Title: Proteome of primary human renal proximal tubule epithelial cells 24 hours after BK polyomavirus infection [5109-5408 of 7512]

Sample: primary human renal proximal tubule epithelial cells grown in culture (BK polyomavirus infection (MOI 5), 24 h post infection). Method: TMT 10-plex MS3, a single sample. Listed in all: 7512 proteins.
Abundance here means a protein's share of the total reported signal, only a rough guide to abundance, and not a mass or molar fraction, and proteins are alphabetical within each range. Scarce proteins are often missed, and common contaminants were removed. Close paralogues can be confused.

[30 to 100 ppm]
Costars family protein ABRACL (ABRACL); Lysosomal acid phosphatase (ACP2); Acyl-CoA synthetase short-chain family member 3, mitochondrial (ACSS3); Adhesion G-protein coupled receptor G1 (ADGRG1); AFG1-like ATPase (AFG1L); Protein argonaute-4 (AGO4); Allograft inflammatory factor 1-like (AIF1L); Aldo-keto reductase family 1 member C1 (AKR1C1); Chitobiosyldiphosphodolichol beta-mannosyltransferase (ALG1); Anaphase-promoting complex subunit 10 (ANAPC10); AP-1 complex subunit mu-2 (AP1M2); AP-4 complex subunit mu-1 (AP4M1); Amyloid beta precursor protein binding family B member 2 (APBB2); DNA dC->dU-editing enzyme APOBEC-3C (APOBEC3C); Aprataxin (APTX).
Rho GTPase-activating protein 11A (ARHGAP11A); AT-rich interactive domain-containing protein 5B (ARID5B); ADP-ribosylation factor-like protein 8B (ARL8B); ATP synthase F(0) complex subunit j, mitochondrial (ATP5MJ); BAG family molecular chaperone regulator 1 (BAG1); BCL-6 corepressor-like protein 1 (BCORL1); Bridge-like lipid transfer protein family member 3A (BLTP3A); Zinc finger protein basonuclin-1 (BNC1); BLOC-1-related complex subunit 6 (BORCS6); Fanconi anemia group J protein (BRIP1); UPF0696 protein C11orf68 (C11orf68); Uncharacterized protein C1orf198 (C1orf198); Calcium-dependent secretion activator 1 (CADPS); Cullin-associated NEDD8-dissociated protein 2 (CAND2); Caspase recruitment domain-containing protein 10 (CARD10).
Carnosine N-methyltransferase (CARNMT1); E3 ubiquitin-protein ligase Hakai (CBLL1); Coiled-coil domain-containing protein 137 (CCDC137); Cerebral cavernous malformations 2 protein (CCM2); Cyclin-T2 (CCNT2); CD276 antigen (CD276); CD63 antigen (CD63); CD9 antigen (CD9); Sororin (CDCA5); Mitochondrial tRNA methylthiotransferase CDK5RAP1 (CDK5RAP1); Centrosomal protein of 152 kDa (CEP152); Centrosomal protein of 290 kDa (CEP290); Cocaine esterase (CES2); Centrin-3 (CETN3); Mitochondrial intermembrane space import and assembly protein 40 (CHCHD4).
Chondroitin sulfate synthase 1 (CHSY1); CDGSH iron-sulfur domain-containing protein 2 (CISD2); CCR4-NOT transcription complex subunit 11 (CNOT11); Cytochrome c oxidase assembly factor 6 homolog (COA6); Collagen alpha-1(IV) chain (COL4A1); COMM domain-containing protein 7 (COMMD7); Ubiquinone biosynthesis monooxygenase COQ6, mitochondrial (COQ6); Coronin-1A (CORO1A); Carboxypeptidase Q (CPQ); Cleavage and polyadenylation specificity factor subunit 4 (CPSF4); Cortactin-binding protein 2 (CTTNBP2); Cullin-7 (CUL7); Cullin-9 (CUL9); Decorin (DCN); DCN1-like protein 5 (DCUN1D5).
Epithelial discoidin domain-containing receptor 1 (DDR1); Probable ATP-dependent RNA helicase DDX60-like (DDX60L); Protein DENND6A (DENND6A); Dehydrogenase/reductase SDR family member 1 (DHRS1); Dehydrogenase/reductase SDR family member 7B (DHRS7B); Probable ATP-dependent RNA helicase DHX40 (DHX40); Protein dispatched homolog 1 (DISP1); DnaJ homolog subfamily B member 5 (DNAJB5); Mitochondrial import inner membrane translocase subunit TIM14 (DNAJC19); Dedicator of cytokinesis protein 8 (DOCK8); Diphthine methyl ester synthase (DPH5); Diphthine--ammonia ligase (DPH6); tRNA-uridine aminocarboxypropyltransferase 1 (DTWD1); Dymeclin (DYM); Eukaryotic translation elongation factor 1 epsilon-1 (EEF1E1).
EF-hand calcium-binding domain-containing protein 7 (EFCAB7); EF-hand domain-containing protein D1 (EFHD1); Ephrin-B1 (EFNB1); ELMO domain-containing protein 2 (ELMOD2); BRCA2-interacting transcriptional repressor EMSY (EMSY); Ectonucleotide pyrophosphatase/phosphodiesterase family member 1 (ENPP1); Nucleoside diphosphate phosphatase ENTPD5 (ENTPD5); Band 4.1-like protein 4A (EPB41L4A); Band 4.1-like protein 4B (EPB41L4B); Endoplasmic reticulum-Golgi intermediate compartment protein 2 (ERGIC2); Exosome complex component RRP46 (EXOSC5); Exosome complex component RRP45 (EXOSC9); Exostosin-like 2 (EXTL2); Exostosin-like 3 (EXTL3); Fas apoptotic inhibitory molecule 1 (FAIM).
Serine protease FAM111A (FAM111A); Soluble lamin-associated protein of 75 kDa (FAM169A); F-box only protein 5 (FBXO5); FYVE, RhoGEF and PH domain-containing protein 1 (FGD1); Fibroblast growth factor 2 (FGF2); FK506-binding protein-like (FKBPL); Alpha-(1,6)-fucosyltransferase (FUT8); Gamma-aminobutyric acid receptor-associated protein-like 1 (GABARAPL1); Polypeptide N-acetylgalactosaminyltransferase 12 (GALNT12); Golgi to ER traffic protein 4 homolog (GET4); Guanine nucleotide-binding protein subunit beta-4 (GNB4); EKC/KEOPS complex subunit GON7 (GON7); G patch domain-containing protein 11 (GPATCH11); Transcription initiation factor IIB (GTF2B); General transcription factor IIH subunit 4 (GTF2H4).
Putative GTP-binding protein 6 (GTPBP6); Histone H1.10 (H1-10); HAUS augmin-like complex subunit 2 (HAUS2); Histone deacetylase 6 (HDAC6); HEAT repeat-containing protein 5A (HEATR5A); Heme-binding protein 2 (HEBP2); Probable E3 ubiquitin-protein ligase HECTD4 (HECTD4); Transcription factor HIVEP2 (HIVEP2); Hepatocyte nuclear factor 1-beta (HNF1B); Heparan sulfate 2-O-sulfotransferase 1 (HS2ST1); Iron-sulfur cluster co-chaperone protein HscB (HSCB); Heat shock factor protein 1 (HSF1); Intraflagellar transport protein 52 homolog (IFT52); Insulin-like growth factor-binding protein 5 (IGFBP5); Interleukin-1 receptor accessory protein (IL1RAP).
L-amino-acid oxidase (IL4I1); Inositol polyphosphate-4-phosphatase type I A (INPP4A); Integrator complex subunit 10 (INTS10); Inositol-trisphosphate 3-kinase C (ITPKC); Transcription factor JunD (JUND); Lysine-specific demethylase 5D (KDM5D); L-2-hydroxyglutarate dehydrogenase, mitochondrial (L2HGDH); Laminin subunit alpha-2 (LAMA2); Protein LLP homolog (LLPH); Endoplasmic reticulum junction formation protein lunapark (LNPK); U6 snRNA-associated Sm-like protein LSm7 (LSM7); LYR motif-containing protein 1 (LYRM1); Protein MAK16 homolog (MAK16); Mannosyl-oligosaccharide 1,2-alpha-mannosidase IA (MAN1A1); Beta-mannosidase (MANBA).
Microtubule-associated protein 9 (MAP9); Nucleotidyltransferase MB21D2 (MB21D2); Magnesium-dependent phosphatase 1 (MDP1); Mediator of RNA polymerase II transcription subunit 25 (MED25); Sodium-dependent glucose transporter 1 (MFSD4B); Microphthalmia-associated transcription factor (MITF); MLX-interacting protein (MLXIP); CDK-activating kinase assembly factor MAT1 (MNAT1); ATPase MORC2 (MORC2); MORC family CW-type zinc finger protein 4 (MORC4); Mortality factor 4-like protein 2 (MORF4L2); MORF4 family-associated protein 1 (MRFAP1); Large ribosomal subunit protein uL16m (MRPL16); Large ribosomal subunit protein bL35m (MRPL35); Large ribosomal subunit protein uL4m (MRPL4).
Large ribosomal subunit protein mL55 (MRPL55); Small ribosomal subunit protein uS3m (MRPS24); Peptide chain release factor 1-like, mitochondrial (MTRF1L); N-alpha-acetyltransferase 16, NatA auxiliary subunit (NAA16); SOSS complex subunit B1 (NABP2); Glutamine-dependent NAD(+) synthetase (NADSYN1); NCK-interacting protein with SH3 domain (NCKIPSD); Nuclear receptor coactivator 6 (NCOA6); Nuclear distribution protein nudE-like 1 (NDEL1); NADH dehydrogenase [ubiquinone] 1 alpha subcomplex subunit 11 (NDUFA11); NADH dehydrogenase [ubiquinone] 1 alpha subcomplex subunit 2 (NDUFA2); NADH dehydrogenase [ubiquinone] iron-sulfur protein 6, mitochondrial (NDUFS6); Nuclear factor 1 A-type (NFIA); Nuclear factor 1 C-type (NFIC); Nuclear transcription factor Y subunit gamma (NFYC).
Non-homologous end-joining factor 1 (NHEJ1); Nucleoside diphosphate kinase homolog 7 (NME7); U3 small nucleolar RNA-associated protein NOL7 (NOL7); Glucocorticoid receptor (NR3C1); 5-cytosine rRNA methyltransferase NSUN4 (NSUN4); tRNA (cytosine(72)-C(5))-methyltransferase NSUN6 (NSUN6); Transmembrane prolyl 4-hydroxylase (P4HTM); Phosphofurin acidic cluster sorting protein 2 (PACS2); PAX-interacting protein 1 (PAXIP1); PCNA-associated factor (PCLAF); Astrocytic phosphoprotein PEA-15 (PEA15); Inactive tyrosine-protein kinase PEAK1 (PEAK1); Phagosome assembly factor 1 (PHAF1); PHD and RING finger domain-containing protein 1 (PHRF1); 5-phosphohydroxy-L-lysine phospho-lyase (PHYKPL).
Progesterone-induced-blocking factor 1 (PIBF1); PRKCA-binding protein (PICK1); GPI ethanolamine phosphate transferase 1 (PIGN); 1-phosphatidylinositol 3-phosphate 5-kinase (PIKFYVE); Polycystin-2 (PKD2); 1-phosphatidylinositol 4,5-bisphosphate phosphodiesterase eta-2 (PLCH2); 5'-3' exonuclease PLD3 (PLD3); Pleckstrin homology domain-containing family F member 2 (PLEKHF2); DNA polymerase delta subunit 2 (POLD2); DNA polymerase epsilon subunit 3 (POLE3); DNA-directed RNA polymerase I subunit RPA43 (POLR1F); DNA-directed RNA polymerases I, II, and III subunit RPABC1 (POLR2E); DNA-directed RNA polymerases I, II, and III subunit RPABC5 (POLR2L); DNA-directed RNA polymerase III subunit RPC6 (POLR3F); Peptidyl-prolyl cis-trans isomerase-like 3 (PPIL3).
Protoporphyrinogen oxidase (PPOX); Serine/threonine-protein phosphatase PP1-alpha catalytic subunit (PPP1CA); Protein phosphatase inhibitor 2 (PPP1R2); Protein phosphatase 1 regulatory subunit 37 (PPP1R37); Protein kinase C zeta type (PRKCZ); Serine/threonine-protein kinase D2 (PRKD2); 6-pyruvoyl tetrahydrobiopterin synthase (PTS); PX domain-containing protein kinase-like protein (PXK); Pyrroline-5-carboxylate reductase 3 (PYCR3); Sulfhydryl oxidase 1 (QSOX1); Ras-related protein Rab-27B (RAB27B); DNA repair protein RAD51 homolog 3 (RAD51C); Ras-related protein Rap-2c (RAP2C); Receptor expression-enhancing protein 4 (REEP4); DNA-binding protein RFX5 (RFX5).
Regulator of G-protein signaling 19 (RGS19); Serine/threonine-protein kinase RIO1 (RIOK1); Regulator of MON1-CCZ1 complex (RMC1); E3 ubiquitin-protein ligase RNF146 (RNF146); Pseudouridylate synthase RPUSD2 (RPUSD2); Ras-related GTP-binding protein C (RRAGC); NAD(P)H oxidoreductase RTN4IP1, mitochondrial (RTN4IP1); Sal-like protein 1 (SALL1); Sterile alpha motif domain-containing protein 1 (SAMD1); Store-operated calcium entry-associated regulatory factor (SARAF); Spindle assembly abnormal protein 6 homolog (SASS6); S phase cyclin A-associated protein in the endoplasmic reticulum (SCAPER); Secernin-2 (SCRN2); Stromal cell-derived factor 2-like protein 1 (SDF2L1); Protein sidekick-1 (SDK1).
Selenoprotein H (SELENOH); O-phosphoseryl-tRNA(Sec) selenium transferase (SEPSECS); Serpin B7 (SERPINB7); Small glutamine-rich tetratricopeptide repeat-containing protein beta (SGTB); Protein Shroom4 (SHROOM4); Signal-induced proliferation-associated 1-like protein 2 (SIPA1L2); NAD-dependent protein deacetylase sirtuin-2 (SIRT2); Solute carrier family 12 member 6 (SLC12A6); Solute carrier family 12 member 8 (SLC12A8); Monocarboxylate transporter 2 (SLC16A7); Mitochondrial thiamine pyrophosphate carrier (SLC25A19); Solute carrier family 35 member G2 (SLC35G2); Sodium/hydrogen exchanger 1 (SLC9A1); Mothers against decapentaplegic homolog 9 (SMAD9); SWI/SNF-related matrix-associated actin-dependent regulator of chromatin subfamily B member 1 (SMARCB1).
Guanine nucleotide exchange protein SMCR8 (SMCR8); Survival motor neuron protein (SMN1); Sphingomyelin phosphodiesterase (SMPD1); Protein-lysine N-trimethyltransferase SMYD5 (SMYD5); Sorting nexin-15 (SNX15); Sorting nexin-16 (SNX16); Vinexin (SORBS3); Son of sevenless homolog 1 (SOS1); Sp110 nuclear body protein (SP110); Kinetochore protein Spc25 (SPC25); Steroid receptor RNA activator 1 (SRA1); Proto-oncogene tyrosine-protein kinase Src (SRC); Microtubule nucleation factor SSNA1 (SSNA1); RNA polymerase II subunit A C-terminal domain phosphatase SSU72 (SSU72); STARD3 N-terminal-like protein (STARD3NL).
Metalloreductase STEAP3 (STEAP3); Serine/threonine-protein kinase 11-interacting protein (STK11IP); Syntaxin-16 (STX16-NPEPL1); Sulfotransferase 1C4 (SULT1C4); Synaptotagmin-like protein 2 (SYTL2); Translational activator of cytochrome c oxidase 1 (TACO1); Transcription initiation factor TFIID subunit 4 (TAF4); TAF6-like RNA polymerase II p300/CBP-associated factor-associated factor 65 kDa subunit 6L (TAF6L); TBC1 domain family member 7 (TBC1D7); Tectonin beta-propeller repeat-containing protein 1 (TECPR1); Poly(A) RNA polymerase GLD2 (TENT2); Testis-expressed protein 264 (TEX264); Thymidine kinase, cytosolic (TK1); Transmembrane emp24 domain-containing protein 5 (TMED5); Transmembrane protein 70, mitochondrial (TMEM70).
Transmembrane protein 87B (TMEM87B); Tropomodulin-2 (TMOD2); Thiol S-methyltransferase TMT1B (TMT1B); Tensin-2 (TNS2); Mitochondrial import receptor subunit TOM22 homolog (TOMM22); Cellular tumor antigen p53 (TP53); Taperin (TPRN); Tumor necrosis factor receptor type 1-associated DEATH domain protein (TRADD); Trafficking protein particle complex subunit 14 (TRAPPC14); Mitochondrial tRNA-specific 2-thiouridylase 1 (TRMU); Tetratricopeptide repeat protein 9A (TTC9); Gamma-tubulin complex component 5 (TUBGCP5); Dolichyl-diphosphooligosaccharide--protein glycosyltransferase subunit TUSC3 (TUSC3); Ubiquitin-associated domain-containing protein 1 (UBAC1); Serine/threonine-protein kinase ULK1 (ULK1).
Cytochrome b-c1 complex subunit 6, mitochondrial (UQCRH); Ubiquitin carboxyl-terminal hydrolase 11 (USP11); Ubiquitin carboxyl-terminal hydrolase 40 (USP40); Vacuolar protein sorting-associated protein 26C (VPS26C); WW domain-binding protein 2 (WBP2); WD repeat-containing protein 13 (WDR13); WD repeat-containing protein 20 (WDR20); WD repeat domain phosphoinositide-interacting protein 3 (WDR45B); WD repeat, SAM and U-box domain-containing protein 1 (WDSUB1); Threonylcarbamoyl-AMP synthase (YRDC); E3 ubiquitin-protein ligase ZFP91 (ZFP91); Zinc finger MYM-type protein 1 (ZMYM1); Zinc finger protein 106 (ZNF106); Zinc finger HIT domain-containing protein 3 (ZNHIT3); Zinc finger SWIM domain-containing protein 8 (ZSWIM8).